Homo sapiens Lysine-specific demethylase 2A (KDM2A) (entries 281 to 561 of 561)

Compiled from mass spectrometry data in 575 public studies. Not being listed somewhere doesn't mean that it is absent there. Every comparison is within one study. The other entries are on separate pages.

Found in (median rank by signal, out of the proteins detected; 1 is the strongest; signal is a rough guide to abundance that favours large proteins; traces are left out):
LS174T cells: no. 3100 of 4700 (2 studies, 2300 to 3800)
A1847 cells: no. 3000 of 4400 (1 study)
neural progenitor cells: no. 3900 of 7500 (2 studies, 3800 to 4000)
DKFZ-BT40 cells: no. 3400 of 5600 (1 study)
blood neutrophils: no. 3000 of 4500 (2 studies, 2800 to 3300)
CD4+ CAR-T cells: no. 3200 of 5100 (1 study)
MM6 cells: no. 3500 of 5900 (1 study)
RH36 cells: no. 3000 of 4300 (1 study)
SK-OV-3 cells: no. 3200 of 4900 (1 study)
NCI-H292 cells: no. 3500 of 6000 (1 study)
dermal microvascular endothelial cells: no. 3700 of 6700 (2 studies, 3600 to 3800)
A549-hACE2 cells: no. 3700 of 6700 (1 study)
cancer-associated fibroblasts: no. 3700 of 6700 (2 studies, 3500 to 4000)
iPSC-derived neurons: no. 3600 of 6300 (2 studies, 2900 to 4300)
AsPC-1 cells: no. 3700 of 6700 (1 study)
kidney tubular epithelial cells: no. 4400 of 9200 (1 study)
OV81.2 cells: no. 3900 of 7200 (1 study)
A549-hACE2 cells (Homo sapiens with Severe acute respiratory syndrome coronavirus 2): no. 3800 of 6700 (1 study)
SK-MEL-239 cells: no. 3200 of 4700 (1 study)
prostate cancer organoids: no. 3900 of 7100 (1 study)
pancreatic cancer cells: no. 3900 of 7000 (2 studies, 3800 to 4000)
GAMG cells: no. 3900 of 7000 (2 studies, 3800 to 4000)
MRC-5 cells: no. 3600 of 5900 (1 study)
Ramos cells: no. 3800 of 6600 (1 study)
foreskin fibroblasts: no. 4000 of 7200 (1 study)
ovarian tumor: no. 4000 of 7300 (3 studies, 2400 to 5500)
melanoma: no. 4000 of 7400 (2 studies, 3800 to 4300)
colon organoids: no. 4100 of 7500 (1 study)
CaOV3 cells: no. 3400 of 5000 (1 study)
A-498 cells: no. 4100 of 7400 (1 study)
A2780 cells: no. 4100 of 7600 (2 studies, 3900 to 4300)
MRC-5 cells (Homo sapiens with Simian adenovirus Y25 with Severe acute respiratory syndrome coronavirus 2): no. 3600 of 5900 (1 study)
SW1990 cells: no. 4000 of 7000 (1 study)
A549 cells (Homo sapiens with Severe acute respiratory syndrome coronavirus 2): no. 3700 of 6000 (2 studies, 2900 to 4600)
A375R cells: no. 3600 of 5600 (1 study)
neural stem cells: no. 4400 of 8400 (2 studies, 3000 to 5900)
lymphoma cell lines: no. 4600 of 9100 (1 study)
osteosarcoma cells: no. 4100 of 7100 (1 study)
brain endothelial cells: no. 4500 of 8500 (1 study)
pelvis bone marrow: no. 3600 of 5500 (1 study)
vertebra: no. 3700 of 5700 (1 study)
mesenchymal stem cells: no. 4200 of 7200 (2 studies, 3900 to 4400)
HFFF2 cells: no. 4000 of 6700 (1 study)
A549-ACE2 cells (Homo sapiens with Severe acute respiratory syndrome-related coronavirus): no. 3700 of 5700 (1 study)
low-grade serous ovarian carcinoma cell lines: no. 3600 of 5500 (1 study)
Mono-Mac-6 cells: no. 3800 of 6000 (1 study)
PNT1A cells: no. 3600 of 5300 (1 study)
astrocytes (Homo sapiens with Human immunodeficiency virus 1 with Severe acute respiratory syndrome coronavirus 2): no. 3700 of 5600 (1 study)
medulloblastoma: no. 4500 of 8200 (1 study)
EBC-1 cells: no. 4200 of 7100 (1 study)
medulloblastoma tumor: no. 4600 of 8300 (1 study)
pancreas: no. 4000 of 6200 (1 study)
lung: no. 5000 of 9800 (2 studies, 4100 to 6000)
liver sinusoidal endothelial cells: no. 4200 of 6800 (1 study)
kidney endothelial cells: no. 4700 of 8500 (1 study)
umbilical vein endothelial cells: no. 4100 of 6500 (1 study)
giant cell tumor of bone cells: no. 4300 of 7000 (1 study)
lung endothelial cells: no. 4700 of 8500 (1 study)
iPSC-derived macrophages: no. 4900 of 9100 (1 study)
mobilized peripheral blood CD34+ cells: no. 4700 of 8300 (1 study)
aortic endothelial cells: no. 4800 of 8600 (1 study)
Merkel cell carcinoma xenograft tumor (Homo sapiens with Mus musculus): no. 5400 of 11000 (1 study)
cardiac organoids: no. 4200 of 6600 (1 study)
iPSC-derived endothelial cells: no. 4300 of 6700 (1 study)
Mast97 cells: no. 4900 of 8700 (1 study)
brain: no. 4300 of 6300 (1 study)
cerebral organoids: no. 4700 of 7800 (1 study)
leukemic stem/progenitor cells: no. 4800 of 7800 (1 study)
iPSC-derived neuronal cells: no. 4700 of 7600 (1 study)
MAST109 cells: no. 5100 of 8700 (1 study)
WM239A cells: no. 4600 of 7200 (1 study)
cardiac endothelial cells: no. 5000 of 8400 (1 study)
organotypic epidermis: no. 4600 of 6700 (1 study)
pericytes: no. 4500 of 6500 (1 study)
liver metastasis: no. 4700 of 7000 (1 study)
liver endothelial cells: no. 5200 of 8400 (1 study)
induced neurons: no. 5000 of 7800 (2 studies, 3600 to 6400)
IMR-90 cells: no. 5000 of 7500 (1 study)
lentoid bodies: no. 5400 of 8700 (1 study)
metastatic pancreatic ductal adenocarcinoma tumor: no. 4900 of 7000 (1 study)
valve interstitial cells: no. 5100 of 7600 (1 study)
blood outgrowth endothelial cells: no. 5400 of 8300 (1 study)
articular chondrocytes: no. 5000 of 7200 (1 study)
endothelial colony forming cells: no. 5800 of 8300 (1 study)
iPSC-derived dopaminergic neurons: no. 6100 of 8800 (1 study)

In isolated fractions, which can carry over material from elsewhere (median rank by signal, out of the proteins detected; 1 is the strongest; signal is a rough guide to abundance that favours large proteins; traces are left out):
Huh7 cells, nucleus: no. 93 of 4200 (1 study)
RPE1 cells, chromatin: no. 470 of 4600 (1 study)
U2OS cells, chromatin: no. 450 of 3600 (2 studies, 330 to 570)
HEK293 cells, chromatin: no. 510 of 4500 (1 study)
HAP1 cells, nucleus: no. 420 of 2400 (1 study)
KBM-7 cells, chromatin: no. 710 of 3200 (1 study)
HCT116 cells, nucleus: no. 1000 of 4700 (1 study)
glioblastoma cells, mitochondria-associated membranes: no. 1700 of 7500 (1 study)
fibroblasts, nucleus (Homo sapiens with Murine respirovirus): no. 1800 of 6600 (1 study)
fibroblasts, nucleus: no. 1900 of 6600 (1 study)

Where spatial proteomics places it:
nucleus: NCI-H1568 cells, NCI-H1975 cells, NCI-H2009 cells, NCI-H727 cells, U2OS cells, HEK293 cells
nucleus, including speckles: HCC827 cells, MCF7 cells, NCI-H322 cells, U251 cells

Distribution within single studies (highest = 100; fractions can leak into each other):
HCC1599 cells 100, HCC2157 cells 81, MDA-MB-468 cells 69, MDA-MB-453 cells 67, down to SUM185PE cells 46
NB4 cells 100, OCI-AML3 cells 75, ME-1 cells 74, SD-1 cells 72, down to Mono-Mac-6 cells 34
KYSE-270 cells 100, SU.86.86 cells 84, TT cells 33, COR-L24 cells 27
induced pluripotent stem cells 100, HUVEC 32, iPSC-derived endothelial cells 21
Jurkat cells 100, CAL-33 cells 89, HEK293T cells 55, SK-N-AS cells 36
skull 100, pelvis 40, vertebra 27
Huh7 cells 100, SNU-387 cells 78, Hep3B cells 48, HuH-1 cells 38, down to SNU-182 cells 13
NCI-H1975 cells 100, Jurkat cells 57, SK-MEL-147 cells 48, BLM cells 46, down to SK-MEL-2 cells 17
HPAC cells 100, PANC-1 cells 77, Panc 10.05 cells 67, MIA PaCa-2 cells 63, down to SW1990 cells 45
Huh7 cells 100, SNU-387 cells 78, Hep3B cells 48, PH5CH-LTm cells 40, down to SNU-182 cells 13
GIN8 cells 100, GIN28 cells 88, GIN31 cells 60, astrocytes 37
NIH:OVCAR-3 cells 100, ES-2 cells 75, JHOC-5 cells 61, IGROV1 cells 61, down to A2780 cells 32
fractions of neural stem cells: nucleus 100, whole 15, cytosol 8

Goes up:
NS1 G184R vs NS1 G184 virus (F103/M106 background), in human A549 cells: 2.1-fold (n=6)
NS1 G184R vs NS1 G184 virus (dsRNA-binding mutant, F103/M106 background), in human A549 cells: 2.9-fold (n=6)
SARS-CoV-2 infection vs mock, in primary human brain astrocytes cultured from healthy cortical tissue: 1.4-fold (n=3)
HIV-1 and SARS-CoV-2 co-infection vs mock, in primary human brain astrocytes cultured from healthy cortical tissue: 1.7-fold (n=3)
invasive carcinoma vs FOXJ1-negative epithelium, in laser-microdissected epithelial cells from human fallopian tube lesions and high-grade serous carcinoma: 1.7-fold (n=6)
BRG1 knockout after 8 months vs early time point, in human HCT116 colorectal cancer cells: 1.4-fold (n=2)
chronic heat stress 39 °C for 1 day vs 37 °C, wild type, in human HEK293T cells: 1.5-fold (n=3)
MLN4924 vs DMSO in complete medium, in human HEK293T cells: 1.9-fold (n=4)
HCMV infection (72 h) vs mock, in wild-type cells, in human HFF-1 foreskin fibroblasts: 1.7-fold (n=4)
HCMV infection (72 h) vs mock, in ZAP knockout cells, in human HFF-1 foreskin fibroblasts: 2-fold (n=4)
elesclomol with CuCl2 vs vehicle (DMSO), in human HT-1080 fibrosarcoma cells: 1.6-fold (n=3)
iPSC 201B7 vs parental dermal fibroblasts, in human induced pluripotent stem cells 201B7 vs human dermal fibroblasts HDF1388 in culture: 6.4-fold (n=3)
activation for 6 h vs unstimulated, in human Jurkat T cells: 1.5-fold (n=3)
activation for 18 h vs unstimulated, in human Jurkat T cells: 1.6-fold (n=3)
chronic BRAF-inhibitor resistant vs parental, both DMSO-treated, in human K029A melanoma cells: 1.6-fold (n=3)
ATP6V1E1 knockdown vs non-targeting control, in lysosomes isolated by Lyso-IP from human K562 CRISPRi cells (total lysosomal extract): 2.4-fold (n=3)
lymphocyte-rich hepatocellular carcinoma vs adjacent normal tissue, in formalin-fixed paraffin-embedded liver tissue from patients with hepatocellular carcinoma: 3.2-fold (n=13)
TGF-β1 vs untreated, in human LX-2 hepatic stellate cell line lysates: 1.7-fold (n=6)
CX-5461 (18 h) vs untreated, in human MDA-MB-231 breast cancer cells: 1.7-fold (n=5)
BMH-21 (18 h) vs untreated, in human MDA-MB-231 breast cancer cells: 1.7-fold (n=5)
CPYPP (10 µM, 24 h) vs untreated, in human MDA-MB-435 cells: 2.5-fold (n=2)
12 h after enzymatic dissociation vs undissociated monolayer, in human induced pluripotent stem cell-derived retinal pigment epithelium monolayers: 1.4-fold (n=3)
CPSF6 knockdown vs non-silencing control, both at 32 °C, in human U-2 OS osteosarcoma cells: 2.4-fold (n=4)
CPSF6 knockdown vs non-silencing control, both at 39 °C, in human U-2 OS osteosarcoma cells: quantified only in CPSF6 KD 39 °C (n=4)
32 °C vs 37 °C in non-silencing control cells, in human U-2 OS osteosarcoma cells: quantified only in control 32 °C (n=4)
32 °C vs 37 °C in CPSF6 knockdown cells, in human U-2 OS osteosarcoma cells: 3-fold (n=4)

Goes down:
6 Gy irradiation (48 h) vs untreated, in PBRM1 knockout cells, in human 1BR3-hTERT immortalized fibroblasts: 1.4-fold (n=2)
PeS-9 (4 µM, 48 h) vs DMSO vehicle, in human 22Rv1 prostate cancer cells: 1.8-fold (n=3)
22Rv1 prostate cancer cells vs benign RWPE-1 cells, both in MEM, in human 22Rv1 prostate cancer cells vs human RWPE-1 benign prostate epithelial cells: 2.1-fold (n=3)
thalidomide-degrader-resistant vs parental, in human A1847 ovarian cancer cells: quantified only in parental (n=4)
PR8 virus with NS1 F103/M106 infection vs mock, in human A549 cells: 1.6-fold (n=6)
bleomycin (60 ug/mL, 72 h) vs DMSO control, in human A549 lung adenocarcinoma cells: 1.7-fold (n=5)
dexamethasone (1 µM, 48 h) vs untreated, in human A549 lung adenocarcinoma cells: 1.8-fold (n=4)
cisplatin vs dimethylformamide vehicle, in human A549 lung carcinoma cells: 1.6-fold (n=5)
EBV infection (2 days) vs uninfected, in primary B cells isolated from human peripheral blood and cultured: 1.3-fold (n=3)
EBV infection (4 days) vs uninfected, in primary B cells isolated from human peripheral blood and cultured: 1.8-fold (n=3)
EBV infection (7 days) vs uninfected, in primary B cells isolated from human peripheral blood and cultured: 2-fold (n=3)
EBV infection (14 days) vs uninfected, in primary B cells isolated from human peripheral blood and cultured: 2-fold (n=3)
EBV infection (28 days) vs uninfected, in primary B cells isolated from human peripheral blood and cultured: 1.9-fold (n=3)
24 h after induction vs uninduced, both DMSO vehicle, in chromatin fraction of human BLaER1 cells: 1.8-fold (n=3)
cortical organoids (IDMA medium) vs undifferentiated iPSCs, in 10-week cortical organoids differentiated from human induced pluripotent stem cells vs human induced pluripotent stem cells (UCLiOO017-A-1 line): quantified only in iPSC (n=3)
menadione vs untreated, in human DU145 prostate cancer cells: 1.9-fold (n=4)
doxycycline-induced EWSR1-FLI1 knockdown vs untreated, in human EW-1 Ewing sarcoma cells with doxycycline-inducible EWSR1-FLI1 shRNA: 1.8-fold (n=3)
doxycycline-induced EWSR1-FLI1 knockdown vs untreated, in human EW-7 Ewing sarcoma cells with doxycycline-inducible EWSR1-FLI1 shRNA: 2.1-fold (n=3)
gefitinib-resistant HCC827/GR vs parental HCC827, in human HCC827 lung adenocarcinoma cells: 1.9-fold (n=3)
40 µM berberine vs DMSO control, in human HCT116 colon cancer cells: quantified only in control (n=3, technical repeats)
doxycycline induction of GFP-TDP-43 wild type vs uninduced, in human HEK-293 cells with a doxycycline-inducible GFP-TDP-43 wild type transgene: 2-fold (n=4)
SDHA knockout vs control, in human HEK293 cells: 1.7-fold (n=3)
simvastatin (25 µM, 48 h) vs vehicle control, in human HepG2 cells: quantified only in control (n=3, technical repeats)
PHD2 and GSTP1 double knockout vs control, in human HT29 colorectal cancer cells: 1.9-fold (n=3)
ionizing radiation-induced senescence vs proliferating cells, in human hTERT RPE-1 retinal pigment epithelial cells: 2.6-fold (n=4)
replicative senescent vs proliferative, in NP-40-insoluble fraction of human IMR90 lung fibroblasts: 1.5-fold (n=4)
Inflachromene (5 days) vs untreated, in proliferative early-passage human IMR90 lung fibroblasts: 1.9-fold (n=3)
induced hepatocytes vs iPSCs, both control, in induced hepatocytes differentiated from human iPSCs in culture vs human induced pluripotent stem cells: 3.5-fold (n=5)
Ngn2-induced neurons (18 days) vs hiPSCs, in human hiPSC-derived Ngn2-induced neurons vs human hiPSCs: 5-fold (n=2)
day 2 vs day 0 of neuronal differentiation, in H9 human embryonic stem cells differentiating into induced neurons by NGN2 induction: 1.8-fold (n=2)
day 4 vs day 0 of neuronal differentiation, in H9 human embryonic stem cells differentiating into induced neurons by NGN2 induction: 2.2-fold (n=2)
day 6 vs day 0 of neuronal differentiation, in H9 human embryonic stem cells differentiating into induced neurons by NGN2 induction: 2.4-fold (n=2)
day 8 vs day 0 of neuronal differentiation, in H9 human embryonic stem cells differentiating into induced neurons by NGN2 induction: 1.5-fold (n=2); this study has 2 more such comparisons
day 7 of neuronal induction vs undifferentiated iPSCs, in human iPSC-derived cells carrying doxycycline-inducible NGN2, cultured feeder-free: 4.6-fold (n=3)
day 14 of neuronal induction vs undifferentiated iPSCs, in human iPSC-derived cells carrying doxycycline-inducible NGN2, cultured feeder-free: 4.1-fold (n=3)
day 60 vs day 5 of maturation, cTnC D65A mutant, in human iPSC-derived cardiomyocytes: 3.6-fold (n=3)
iPSC-derived endothelial cells (day 21) vs undifferentiated iPSCs, in human iPSC-derived endothelial cells vs human induced pluripotent stem cells: 4-fold (n=3)
day 7 of neuronal differentiation vs undifferentiated iPSCs, in human KOLF2.1J iPSCs differentiated into neurons in culture: 2.3-fold (n=5)
day 10 of neuronal differentiation vs undifferentiated iPSCs, in human KOLF2.1J iPSCs differentiated into neurons in culture: 3.6-fold (n=5)
day 14 of neuronal differentiation vs undifferentiated iPSCs, in human KOLF2.1J iPSCs differentiated into neurons in culture: 5.1-fold (n=5)
day 21 of neuronal differentiation vs undifferentiated iPSCs, in human KOLF2.1J iPSCs differentiated into neurons in culture: 4.5-fold (n=5)
day 3 vs day 0 of doxycycline-induced NGN3 differentiation, in human NGN3-inducible iPSC-derived neurons (NGN3m line) differentiated in culture: 1.8-fold (n=3)
PMA vs untreated, in SNORD91A-inactivated cells, in human K562 cells with SNORD91A gene inactivated: quantified only in SNORD91A KO untreated (n=4)
LNCaP prostate cancer cells vs benign RWPE-1 cells, both in MEM, in human LNCaP prostate cancer cells vs human RWPE-1 benign prostate epithelial cells: 2.8-fold (n=3)
compound T (48 h) vs DMSO, in human LNCaP cells: 1.6-fold (n=3)
CD44 siRNA knockdown vs control, in human MDA-MB-231 breast cancer cells: 1.4-fold (n=3)
palbociclib (7 days) vs DMSO, in serum-containing medium, in human MDA-MB-231 breast cancer cells: 2.5-fold (n=2)
palbociclib (7 days) vs DMSO, serum-free medium for the last 24 h, in human MDA-MB-231 breast cancer cells: 2-fold (n=3)
doxycycline-induced CDS2 knockout vs DMSO vehicle, in human OMM2.5 uveal melanoma cells expressing Cas9 with a doxycycline-inducible CDS2 sgRNA: 1.4-fold (n=3)
RMC-7977 (168 h) vs DMSO, in human PANC-1 pancreatic cancer cells: 1.9-fold (n=3)
compound T (48 h) vs DMSO, in human PC3 cells: 1.8-fold (n=3)
β-boswellic acid (50 µM, 48 h) vs untreated, in human PC-3 prostate cancer cells: 1.7-fold (n=3)
hypoxia (1% O2, 24 h) vs normoxia (20% O2, 24 h), in primary proximal tubular epithelial cells cultured from human kidney: 1.4-fold (n=3)
differentiated vs undifferentiated, wild type, in human SH-SY5Y neuroblastoma cells: 1.5-fold (n=3)
differentiation for 10 days vs undifferentiated, wild type, in human SH-SY5Y neuroblastoma cells: 2.3-fold (n=3)
aging vs control, in human WI-38 fibroblast cells: 2.2-fold

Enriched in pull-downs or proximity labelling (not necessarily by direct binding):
BirA*-ARGLU1 pull-down vs BirA* alone, both vehicle-treated, in BioID streptavidin pull-downs of BirA*-ARGLU1 from human Flp-In T-REx 293 cells vs streptavidin pull-downs of BirA* control from human Flp-In T-REx 293 cells: quantified only in ARGLU1 vehicle (n=2)
BirA*-ALKBH5 pull-down vs BirA* alone, in streptavidin BioID pull-downs from human HEK293 T-REx Flp-In cells: quantified only in ALKBH5 bait (n=3)
IQGAP3 promoter region 1 DNA pull-down vs control pull-down, in biotinylated DNA pull-downs from nuclear extracts of human glioblastoma stem cells: quantified only in promoter region 1 (n=2)
IQGAP3 promoter region 2 DNA pull-down vs control pull-down, in biotinylated DNA pull-downs from nuclear extracts of human glioblastoma stem cells: quantified only in promoter region 2 (n=2)
EPOP C-terminal mutant pull-down vs GFP alone, in anti-FLAG pull-downs from human HEK293 cells stably expressing FLAG-HA-EPOP vs anti-FLAG pull-downs from human HEK293 cells stably expressing FLAG-HA-GFP: 2.8-fold (n=4)
EHMT2-BirA*Flag pull-down vs BirA*Flag alone, in streptavidin pull-downs from human HEK293 cells: 39-fold (n=3)
N-terminal BirA-PAX3-FOXO1 proximity labelling vs BirA alone, in streptavidin pull-downs of biotinylated proteins from human HEK293T cells: quantified only in N-BirA PAX3-FOXO1 (n=4)
organic solvent extraction followed by Ti4+-IMAC capture vs total cell lysate, in human 293T cells: 15-fold (n=3)
ZBTB11-GFP pull-down vs GFP alone, in anti-GFP chromatin pull-downs from human HEK293T cells with doxycycline-induced GFP-tagged protein: quantified only in ZBTB11-GFP (n=2)
ZBTB7A-GFP pull-down vs GFP alone, in anti-GFP chromatin pull-downs from human HEK293T cells with doxycycline-induced GFP-tagged protein: quantified only in ZBTB7A-GFP (n=2)
TurboID-FOXD1 pull-down vs TurboID alone, in streptavidin pull-downs from human 293T cells expressing TurboID: 8-fold (n=3)
nucleosome pull-down vs empty beads, in streptavidin-bead pull-downs from human HEK293T cell lysate: quantified only in nucleosome (n=3)
chromatosome (unmodified H1.2) pull-down vs empty beads, in streptavidin-bead pull-downs from human HEK293T cell lysate: quantified only in chromatosome unmodified (n=3)
MAFG miniTurbo pull-down (DMSO) vs NLS-miniTurbo control, in streptavidin pull-downs of biotinylated proteins from human HEK293T cells expressing miniTurbo fusions: quantified only in MAFG DMSO (n=2)
VPS72 antibody IP vs GFP antibody IP, in native mononucleosome chromatin immunoprecipitates from human HEK293T cells: quantified only in VPS72 IP (n=2)
MYB ChIP vs IgG ChIP, both DMSO-treated, in ChIP pull-downs of crosslinked chromatin from human Jurkat cells: 5.2-fold (n=4)
MYB ChIP vs IgG ChIP, both dTAG-treated, in ChIP pull-downs of crosslinked chromatin from human Jurkat cells: 4.9-fold (n=4)
StcE E447D pull-down vs unenriched lysate, in StcE E447D mucin pull-downs from human K562 leukemia cell lysate vs human K562 leukemia cell lysate: 14-fold (n=3)
H3K9me3-targeted ProtA-Turbo vs IgG-targeted control, in streptavidin pull-downs after antibody-targeted ProtA-Turbo biotinylation in human MCF7 cells: 3.3-fold (n=3)
EZH2 ProtA-TurboID vs IgG control, after DMSO, in human NCI-H69 small cell lung cancer cells: 2.1-fold (n=3)
GFP-UVSSA pull-down vs blocked beads, after UV, in GFP-UVSSA pull-downs from chromatin-enriched fractions of human U2OS UVSSA-knockout cells expressing GFP-UVSSA vs GFP-Trap pull-downs from chromatin-enriched fractions of human U2OS cells with blocked beads: 2.2-fold (n=4)
G3BP1-APEX vs NES-APEX pull-down, both with DMSO and arsenate stress, in streptavidin pull-downs of APEX-biotinylated proteins from tetracycline-induced human U2OS cells under sodium arsenate stress: 2-fold (n=3)
H3K9me3-targeted ProtA-Turbo vs IgG-targeted control, in streptavidin pull-downs after antibody-targeted ProtA-Turbo biotinylation in human U937 cells: 8.8-fold (n=3)
SUMO2/3 pull-down vs IgG control pull-down, vehicle-treated, in RIME chromatin pull-downs from human VCaP cells: 14-fold (n=3)

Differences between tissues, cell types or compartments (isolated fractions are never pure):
blood outgrowth endothelial cells vs umbilical vein endothelial cells, both untreated, in Homo sapiens: 1.7-fold lower (n=3)
nucleus vs cytosol, resting cells, in Homo sapiens CD4+ T cells: 9.9-fold higher (n=3)
nucleus vs cytoplasm in mock-infected cells, in Homo sapiens cultured cells: 86-fold higher (n=4)
cultured fibroblasts vs cultured keratinocytes, in Homo sapiens: 9.9-fold lower (n=5)
fibroblasts vs iPSCs, in Homo sapiens: 1.5-fold lower (n=3)
nuclear fraction vs cytoplasmic fraction, in Homo sapiens HEK293F cells: 11-fold higher (n=4)
microsomes vs cell lysate, in human HEK293T cells expressing cleavable epitope-tagged SEC61b: 1.8-fold lower (n=3)
HepG2 cells vs PH5CH hepatocytes, in Homo sapiens: 1.8-fold lower (n=3)
HT-29 cells vs iPSCs, in Homo sapiens: 1.4-fold higher (n=3)
Huh-7 Lunet hepatoma cells vs HEK293 cells, in Homo sapiens: quantified only in Huh-7 Lunet (n=4)
HUVECs vs iPSCs, in Homo sapiens: 3.2-fold lower (n=3)
hiPS cells vs HEK293 cells, both carrying inducible KRAB-dCas9, in Homo sapiens: 2.4-fold lower (n=3)
KURAMOCHI vs NIHOVCAR3 cells, in Homo sapiens: 2.5-fold lower (n=6)
nucleus vs whole cell input, in human neural stem cells: 6.5-fold higher (n=4)
nucleus vs cytosol, in human neural stem cells: 13-fold higher (n=4)
RKO cells vs iPSCs, in Homo sapiens: 1.5-fold higher (n=3)
SCC-25 cells vs HSC-6 cells, in Homo sapiens: 4.6-fold lower (n=3)
skull vs pelvis, in Homo sapiens: 2.5-fold higher (n=15)
skull vs vertebra, in Homo sapiens: 3.7-fold higher (n=15)

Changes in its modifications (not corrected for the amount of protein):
K1029 acetylation (Q9Y2K7): HDAC3 knockout with catalytically inactive HDAC3 vs wild type, in human HAP1 cells: 1.4-fold higher (n=3)
S558 phosphorylation (Q9Y2K7): 30 min anti-IgM stimulation vs unstimulated, both with DMSO solvent, in human BL-2 Burkitt lymphoma cells: 1.3-fold lower (n=2)
S558 phosphorylation (Q9Y2K7): activation for 18 h vs unstimulated, in human Jurkat T cells: 1.7-fold higher (n=3)
S558 phosphorylation (Q9Y2K7): USP7 inhibitor (2 h) vs untreated, in human retinal pigment epithelial cells: 1.4-fold higher (n=3)
S558 phosphorylation (Q9Y2K7): USP7 inhibitor (4 h) vs untreated, in human retinal pigment epithelial cells: 1.7-fold higher (n=2)
S558 phosphorylation (Q9Y2K7): DYRK1B-SFB overexpression (doxycycline, 36 h) vs DYRK1B control line, in human RPE1 epithelial cells: 2.8-fold higher (n=2)
S558 phosphorylation (Q9Y2K7): LB-100 (4 µM, 12 h) vs untreated, in human SW-480 colorectal adenocarcinoma cells: 1.9-fold higher (n=4)
S562 phosphorylation (Q9Y2K7): 30 min anti-IgM stimulation vs unstimulated, both with DMSO solvent, in human BL-2 Burkitt lymphoma cells: 2.3-fold lower (n=2)
S692 phosphorylation (Q9Y2K7): activation for 15 min vs unstimulated, in human Jurkat T cells: 4.1-fold higher (n=3)
S692 phosphorylation (Q9Y2K7): activation for 6 h vs unstimulated, in human Jurkat T cells: 3.5-fold higher (n=3)
S692 phosphorylation (Q9Y2K7): activation for 18 h vs unstimulated, in human Jurkat T cells: 2-fold higher (n=3)
S692 phosphorylation (Q9Y2K7): cisplatin for 24 h vs untreated, V5 control cells, in human OVCAR5 ovarian cancer cells: 1.9-fold lower (n=4)
S692 phosphorylation (Q9Y2K7): copanlisib plus subasumstat (24 h) vs vehicle control (24 h), in human pancreatic ductal adenocarcinoma cells: 1.6-fold lower (n=3)
S692 phosphorylation (Q9Y2K7): USP7 inhibitor (4 h) vs untreated, in human retinal pigment epithelial cells: 1.7-fold higher (n=2)
S692 phosphorylation (Q9Y2K7): okadaic acid vs untreated, in human retinal pigment epithelial cells: 1.3-fold higher (n=3)
S692 phosphorylation (Q9Y2K7): LB-100 (4 µM, 12 h) vs untreated, in human SW-480 colorectal adenocarcinoma cells: 2.6-fold lower (n=4)
S718 phosphorylation (Q9Y2K7): 10% serum (10 min) vs untreated, in human DLD-1 cells: 1.9-fold higher (n=4)
S718 phosphorylation (Q9Y2K7): Salmonella infection (30 min) vs uninfected, in human HCT116 cells: 2.1-fold higher (n=3)
S718 phosphorylation (Q9Y2K7): Salmonella infection for 2 h vs 30 min, in human HCT116 cells: 1.8-fold lower (n=3)
S718 phosphorylation (Q9Y2K7): glucagon vs vehicle, in human hepatocellular carcinoma cells, phosphopeptide-enriched: quantified only in glucagon (n=4)
S731 phosphorylation (Q9Y2K7): 10% serum (10 min) vs untreated, in human BT-474 cells: 2.8-fold lower (n=4)
S731 phosphorylation (Q9Y2K7): 10% serum (10 min) vs untreated, in human DLD-1 cells: 190-fold lower (n=4)
S731 phosphorylation (Q9Y2K7): Salmonella infection (30 min) vs uninfected, in human HCT116 cells: 1.8-fold lower (n=3)
S731 phosphorylation (Q9Y2K7): 10% serum (10 min) vs untreated, in human MIA PaCa-2 cells: 28-fold lower (n=4)
S731 phosphorylation (Q9Y2K7): cisplatin for 24 h vs untreated, V5-CT45 cells, in human OVCAR5 ovarian cancer cells: 2.4-fold higher (n=4)
S740 phosphorylation (Q9Y2K7): cisplatin for 24 h vs untreated, V5 control cells, in human OVCAR5 ovarian cancer cells: 4.4-fold lower (n=4)
S787 phosphorylation (Q9Y2K7): 10% serum (10 min) vs untreated, in human ML-1 cells: 14-fold higher (n=4)
S832 phosphorylation (Q9Y2K7): MRTX1257 (24 h) vs DMSO, in human NCI-H358 lung cancer cells: 1.4-fold lower (n=4)
S832 phosphorylation (Q9Y2K7): 10% serum (10 min) vs untreated, in human ML-1 cells: 15-fold higher (n=4)
S869 phosphorylation (Q9Y2K7): DYRK1B-SFB overexpression (doxycycline, 36 h) vs DYRK1B control line, in human RPE1 epithelial cells: 2.8-fold lower (n=2)
S869 phosphorylation (Q9Y2K7): 10 µM ALGERNON (72 h) vs untreated, in human U251 glioblastoma cells: 1.6-fold higher (n=4)
S883 phosphorylation (Q9Y2K7): 10% serum (10 min) vs untreated, in human BT-474 cells: 2-fold higher (n=4)
T550 phosphorylation (Q9Y2K7): HBSS starvation (1 h) vs fed DMEM, in human A549 cells: 1.6-fold lower (n=6)
T550 phosphorylation (Q9Y2K7): 30 min anti-IgM stimulation vs unstimulated, both with DMSO solvent, in human BL-2 Burkitt lymphoma cells: 1.9-fold lower (n=2)
T550 phosphorylation (Q9Y2K7): MRTX1257 (24 h) vs DMSO, in human NCI-H358 lung cancer cells: 1.5-fold lower (n=4)
T550 phosphorylation (Q9Y2K7): vvDD-IL2 vaccinia virus infection vs mock, in human PANC-1 pancreatic carcinoma cells: 1.9-fold lower (n=4)
T550 phosphorylation (Q9Y2K7): copanlisib (24 h) vs vehicle control (24 h), in human pancreatic ductal adenocarcinoma cells: 1.9-fold lower (n=3)
T550 phosphorylation (Q9Y2K7): copanlisib plus subasumstat (24 h) vs vehicle control (24 h), in human pancreatic ductal adenocarcinoma cells: 1.8-fold lower (n=3)
T550 phosphorylation (Q9Y2K7): LB-100 (4 µM, 12 h) vs untreated, in human SW-480 colorectal adenocarcinoma cells: 1.7-fold higher (n=4)
T550 and/or S558 phosphorylation (Q9Y2K7): 10 µM ALGERNON (72 h) vs untreated, in human U251 glioblastoma cells: 2.4-fold higher (n=4)
T713 phosphorylation (Q9Y2K7): 10% serum (10 min) vs untreated, in human BT-474 cells: 4.9-fold higher (n=4)
T713 phosphorylation (Q9Y2K7): 10% serum (10 min) vs untreated, in human DLD-1 cells: 2.7-fold higher (n=4)
T713 phosphorylation (Q9Y2K7): Salmonella infection (30 min) vs uninfected, in human HCT116 cells: 1.6-fold higher (n=3)
T713 and/or S718 phosphorylation (Q9Y2K7): z-VAD-FMK added to carfilzomib vs carfilzomib alone, in human MM.1S multiple myeloma cells: 1.8-fold higher (n=3)
T720 phosphorylation (Q9Y2K7): additional 10% serum (10 min) vs untreated, in human SU-DHL-4 cells: 2.1-fold higher (n=4)
T844 phosphorylation (Q9Y2K7): 10% serum (10 min) vs untreated, in human BT-474 cells: 2.2-fold lower (n=4)